# Glycine max GLYMA_11G234500 Soluble NSF attachment protein 11 [I1LMW7]

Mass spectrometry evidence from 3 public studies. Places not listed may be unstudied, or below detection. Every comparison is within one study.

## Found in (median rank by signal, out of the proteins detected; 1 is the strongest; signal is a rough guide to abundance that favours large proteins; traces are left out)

• root: #1400 of 5500 (1 study)
• leaf: #1700 of 7200 (1 study)
• radicle: #1900 of 3100 (1 study)